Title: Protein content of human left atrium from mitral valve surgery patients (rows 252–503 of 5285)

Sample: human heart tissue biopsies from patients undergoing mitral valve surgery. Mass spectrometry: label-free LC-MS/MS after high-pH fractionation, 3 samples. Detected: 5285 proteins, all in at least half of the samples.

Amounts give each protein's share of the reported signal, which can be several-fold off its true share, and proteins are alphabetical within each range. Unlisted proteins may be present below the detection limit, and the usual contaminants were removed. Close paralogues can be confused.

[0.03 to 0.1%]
Gene	Description
A1BG	Alpha-1B-glycoprotein
ACADS	Short-chain specific acyl-CoA dehydrogenase, mitochondrial
ACADSB	Short/branched chain specific acyl-CoA dehydrogenase, mitochondrial
ACO1	Cytoplasmic aconitate hydratase
ACOT13	Acyl-coenzyme A thioesterase 13
ACOT9	Acyl-coenzyme A thioesterase 9, mitochondrial
ACSF2	Medium-chain acyl-CoA ligase ACSF2, mitochondrial
ACTA2	actin, alpha 2, smooth muscle, aorta
ACTN1	Alpha-actinin-1
ADH5	Alcohol dehydrogenase class-3
ADPRHL1	Inactive ADP-ribosyltransferase ARH2
AFG3L2	Mitochondrial inner membrane m-AAA protease component AFG3L2
AGL	Glycogen debranching enzyme
AHSG	Alpha-2-HS-glycoprotein
AK2	adenylate kinase 2
AK4	Adenylate kinase 4, mitochondrial
AKAP12	A-kinase anchor protein 12
AKR1A1	Aldo-keto reductase family 1 member A1
AKR1C1	Aldo-keto reductase family 1 member C1
ALDH1B1	Aldehyde dehydrogenase X, mitochondrial
ALDH5A1	Succinate-semialdehyde dehydrogenase, mitochondrial
ALDH6A1	Methylmalonate-semialdehyde/malonate-semialdehyde dehydrogenase [acylating], mitochondrial
ALDH7A1	Alpha-aminoadipic semialdehyde dehydrogenase
ALDH9A1	4-trimethylaminobutyraldehyde dehydrogenase
ANKRD1	Ankyrin repeat domain-containing protein 1
ANXA11	Annexin A11
APCS	Serum amyloid P-component
APOB	Apolipoprotein B-100
APOH	Beta-2-glycoprotein 1
ARHGAP1	Rho GTPase-activating protein 1
ATP1A3	Sodium/potassium-transporting ATPase subunit alpha-3
ATP5F1D	ATP synthase F(1) complex subunit delta, mitochondrial
ATP5F1E	ATP synthase F(1) complex subunit epsilon, mitochondrial
ATP5ME	ATP synthase F(0) complex subunit e, mitochondrial
AZGP1	Zinc-alpha-2-glycoprotein
BGN	Biglycan
BLVRB	Flavin reductase (NADPH)
CALR	Calreticulin
CAMK2D	Calcium/calmodulin-dependent protein kinase type II subunit delta
CANX	Calnexin
CAP1	Adenylyl cyclase-associated protein 1
CAT	Catalase
CAV1	Caveolin-1
CAVIN2	Caveolae-associated protein 2
CCT3	T-complex protein 1 subunit gamma
CCT8	T-complex protein 1 subunit theta
CFB	Complement factor B
CFL2	Cofilin-2
CLIC4	Chloride intracellular channel protein 4
CLU	Clusterin
COL14A1	Collagen alpha-1(XIV) chain
COQ8A	aarF domain containing kinase 3
COX7C	Cytochrome c oxidase subunit 7C, mitochondrial
CPT1B	Carnitine O-palmitoyltransferase 1, muscle isoform
CPT2	Carnitine O-palmitoyltransferase 2, mitochondrial
CRAT	Carnitine O-acetyltransferase
CSRP1	Cysteine and glycine-rich protein 1
CSTB	Cystatin-B
CTNNA1	Catenin alpha-1
CTSB	Cathepsin B
CYB5R1	NADH-cytochrome b5 reductase 1
DBT	Lipoamide acyltransferase component of branched-chain alpha-keto acid dehydrogenase complex, mitochondrial
DNM1L	Dynamin-1-like protein
DYSF	Dysferlin
ECI2	Enoyl-CoA delta isomerase 2
EEF1A1	Elongation factor 1-alpha 1
EFEMP1	EGF-containing fibulin-like extracellular matrix protein 1
EHD4	EH domain-containing protein 4
ESD	S-formylglutathione hydrolase
F2	Prothrombin
FABP4	Fatty acid-binding protein, adipocyte
FABP5	Fatty acid-binding protein 5
FAM162A	Protein FAM162A
FASN	Fatty acid synthase
FBLN2	Fibulin-2
FERMT2	Fermitin family homolog 2
FN1	Fibronectin
GDI2	Rab GDP dissociation inhibitor beta
GLO1	Lactoylglutathione lyase
GPD1	Glycerol-3-phosphate dehydrogenase [NAD(+)], cytoplasmic
GPD1L	Glycerol-3-phosphate dehydrogenase 1-like protein
GRHPR	Glyoxylate reductase/hydroxypyruvate reductase
GSTK1	Glutathione S-transferase kappa 1
GSTM2	Glutathione S-transferase Mu 2
GSTM3	Glutathione S-transferase Mu 3
GSTP1	Glutathione S-transferase P
H1-0	Histone H1.0
H2AC4/H2AC25/H2AC6	Histone H2A type 1-B/E
H3-3A	Histone H3.3
HAGH	Hydroxyacylglutathione hydrolase, mitochondrial
HIBADH	3-hydroxyisobutyrate dehydrogenase, mitochondrial
HINT1	Adenosine 5'-monophosphoramidase HINT1
HMGB1	High mobility group protein B1
HNRNPA2B1	Heterogeneous nuclear ribonucleoproteins A2/B1
HNRNPK	Heterogeneous nuclear ribonucleoprotein K
HRC	Sarcoplasmic reticulum histidine-rich calcium-binding protein
HSD17B10	3-hydroxyacyl-CoA dehydrogenase type-2
HSDL2	Hydroxysteroid dehydrogenase-like protein 2
HSPA4	Heat shock 70 kDa protein 4
HSPB7	Heat shock protein beta-7
IARS2	Isoleucine--tRNA ligase, mitochondrial
IDH3B	Isocitrate dehydrogenase [NAD] subunit beta, mitochondrial
IDH3G	Isocitrate dehydrogenase [NAD] subunit gamma, mitochondrial
ILK	Scaffold protein ILK
IQGAP1	Ras GTPase-activating-like protein IQGAP1
ISOC1	Isochorismatase domain-containing protein 1
ITGB1	Integrin beta-1
ITIH2	Inter-alpha-trypsin inhibitor heavy chain H2
JUP	Junction plakoglobin
KNG1	kininogen 1
LAP3	Cytosol aminopeptidase
LONP1	Lon protease homolog, mitochondrial
MAOA	Amine oxidase [flavin-containing] A
MAP1B	Microtubule-associated protein 1B
ME2	NAD-dependent malic enzyme, mitochondrial
MFAP4	Microfibril-associated glycoprotein 4
MIF	Macrophage migration inhibitory factor
MT-CO2	Cytochrome c oxidase subunit 2
MYH10	Myosin-10
MYH3	Myosin-3
MYL6	Myosin light polypeptide 6
MYLK	Myosin light chain kinase, smooth muscle
MYOM3	Myomesin-3
NDUFA10	NADH dehydrogenase [ubiquinone] 1 alpha subcomplex subunit 10, mitochondrial
NDUFA12	NADH dehydrogenase [ubiquinone] 1 alpha subcomplex subunit 12
NDUFA2	NADH dehydrogenase [ubiquinone] 1 alpha subcomplex subunit 2
NDUFA4	Cytochrome c oxidase subunit NDUFA4
NDUFA5	NADH dehydrogenase [ubiquinone] 1 alpha subcomplex subunit 5
NDUFA6	NADH dehydrogenase [ubiquinone] 1 alpha subcomplex subunit 6
NDUFA7	NADH dehydrogenase [ubiquinone] 1 alpha subcomplex subunit 7
NDUFA8	NADH dehydrogenase [ubiquinone] 1 alpha subcomplex subunit 8
NDUFA9	NADH dehydrogenase [ubiquinone] 1 alpha subcomplex subunit 9, mitochondrial
NDUFAB1	Acyl carrier protein, mitochondrial
NDUFB10	NADH dehydrogenase [ubiquinone] 1 beta subcomplex subunit 10
NDUFB4	NADH dehydrogenase [ubiquinone] 1 beta subcomplex subunit 4
NDUFB9	NADH dehydrogenase [ubiquinone] 1 beta subcomplex subunit 9
NDUFS2	NADH dehydrogenase [ubiquinone] iron-sulfur protein 2, mitochondrial
NDUFS5	NADH dehydrogenase [ubiquinone] iron-sulfur protein 5
NDUFS6	NADH dehydrogenase [ubiquinone] iron-sulfur protein 6, mitochondrial
NDUFV2	NADH dehydrogenase [ubiquinone] flavoprotein 2, mitochondrial
NES	Nestin
NIBAN1	Protein Niban 1
NPEPPS	Puromycin-sensitive aminopeptidase
NPPA	Natriuretic peptides A
OGN	Mimecan
ORM2	Alpha-1-acid glycoprotein 2
PCBP1	Poly(rC)-binding protein 1
PCCA	Propionyl-CoA carboxylase alpha chain, mitochondrial
PCCB	Propionyl-CoA carboxylase beta chain, mitochondrial
PCMT1	Protein-L-isoaspartate(D-aspartate) O-methyltransferase
PDCD6IP	Programmed cell death 6-interacting protein
PDHX	Pyruvate dehydrogenase protein X component, mitochondrial
PDLIM1	PDZ and LIM domain protein 1
PDLIM3	PDZ and LIM domain 3
PFKP	ATP-dependent 6-phosphofructokinase, platelet type
PGAM1	Phosphoglycerate mutase 1
PGM5	Phosphoglucomutase-like protein 5
PLEC	Plectin
PLG	Plasminogen
POSTN	Periostin
PPA2	Inorganic pyrophosphatase 2, mitochondrial
PPIB	Peptidyl-prolyl cis-trans isomerase B
PPIF	Peptidyl-prolyl cis-trans isomerase F, mitochondrial
PPP1CB	Serine/threonine-protein phosphatase PP1-beta catalytic subunit
PPP2R1A	Serine/threonine-protein phosphatase 2A 65 kDa regulatory subunit A alpha isoform
PRELP	Prolargin
PRKACA	cAMP-dependent protein kinase catalytic subunit alpha
PRKAR1A	cAMP-dependent protein kinase type I-alpha regulatory subunit
PRKAR2A	cAMP-dependent protein kinase type II-alpha regulatory subunit
PSAP	Prosaposin
PTGES2	Prostaglandin E synthase 2
PYGM	Glycogen phosphorylase, muscle form
RAP1A	Ras-related protein Rap-1A
REEP5	Receptor expression-enhancing protein 5
RNH1	Ribonuclease inhibitor
RPN1	Dolichyl-diphosphooligosaccharide--protein glycosyltransferase subunit 1
RPS27A/UBA52/UBB/…	Ubiquitin-ribosomal protein eS31 fusion protein
RYR2	Ryanodine receptor 2
S100A10	Protein S100-A10
S100A6	Protein S100-A6
SAMM50	Sorting and assembly machinery component 50 homolog
SERPINA3	Alpha-1-antichymotrypsin
SERPINB6	serpin peptidase inhibitor, clade B (ovalbumin), member 6
SERPINF1	Pigment epithelium-derived factor
SLMAP	Sarcolemmal membrane-associated protein
SMYD1	Histone-lysine N-methyltransferase SMYD1
SOD3	Extracellular superoxide dismutase [Cu-Zn]
SORBS1	Sorbin and SH3 domain-containing protein 1
SORBS2	Sorbin and SH3 domain-containing protein 2
ST13	Hsc70-interacting protein
STIP1	Stress-induced-phosphoprotein 1
TAGLN2	Transgelin-2
TALDO1	Transaldolase
TGFBI	Transforming growth factor-beta-induced protein ig-h3
TKT	Transketolase
TMOD1	Tropomodulin-1
TMSB4X	Thymosin beta-4
TNS1	Tensin-1
UBA1	Ubiquitin-like modifier-activating enzyme 1
UCHL1	Ubiquitin carboxyl-terminal hydrolase isozyme L1
UNC45B	Protein unc-45 homolog B
UQCRH/UQCRHL	Cytochrome b-c1 complex subunit 6, mitochondrial
UQCRQ	Cytochrome b-c1 complex subunit 8
VPS11	vacuolar protein sorting 11 homolog (S. cerevisiae)
XIRP1	Xin actin-binding repeat-containing protein 1

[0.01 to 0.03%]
Gene	Protein
ANXA4	Annexin A4
ANXA7	Annexin A7
APOC1	Apolipoprotein C-I
APOOL	MICOS complex subunit MIC27
ATP5J2-PTCD1	ATP5J2-PTCD1 readthrough
CA2	Carbonic anhydrase 2
CAST	calpastatin
CCT2	T-complex protein 1 subunit beta
CCT4	T-complex protein 1 subunit delta
CCT5	T-complex protein 1 subunit epsilon
CCT6A	T-complex protein 1 subunit zeta
CCT7	T-complex protein 1 subunit eta
CES1	Liver carboxylesterase 1
COQ9	Ubiquinone biosynthesis protein COQ9, mitochondrial
DCN	Decorin
DDT/DDTL	D-dopachrome decarboxylase
EIF5A	Eukaryotic translation initiation factor 5A-1
ENSP00000381992	septin 7
GANAB	Neutral alpha-glucosidase AB
GNB1	Guanine nucleotide-binding protein G(I)/G(S)/G(T) subunit beta-1
HNRNPU	heterogeneous nuclear ribonucleoprotein U (scaffold attachment factor A)
HSPA6	Heat shock 70 kDa protein 6
KPNB1	Importin subunit beta-1
KTN1	Kinectin
LAMA2	Laminin subunit alpha-2
LETM1	Mitochondrial proton/calcium exchanger protein
LMNB2	Lamin-B2
MCCC1	Methylcrotonoyl-CoA carboxylase subunit alpha, mitochondrial
MTHFD1	methylenetetrahydrofolate dehydrogenase (NADP+ dependent) 1, methenyltetrahydrofolate cyclohydrolase, formyltetrahydrofolate synthetase
MYBPHL	Myosin-binding protein H-like
MYLK3	Myosin light chain kinase 3
NDUFA13	NADH dehydrogenase [ubiquinone] 1 alpha subcomplex subunit 13
NDUFS8	NADH dehydrogenase [ubiquinone] iron-sulfur protein 8, mitochondrial
PLIN1	Perilipin-1
PPP1R12B	Protein phosphatase 1 regulatory subunit 12B
PSMA1	Proteasome subunit alpha type-1
PSMC4	26S proteasome regulatory subunit 6B
QDPR	Dihydropteridine reductase
S100A11	Protein S100-A11
SEPTIN2	Septin-2
SERPING1	Plasma protease C1 inhibitor
TCP1	T-complex protein 1 subunit alpha
TRAPPC9	trafficking protein particle complex 9
TUBB	Tubulin beta chain
WARS1	Tryptophan--tRNA ligase, cytoplasmic
YWHAB	14-3-3 protein beta/alpha
YWHAQ	14-3-3 protein theta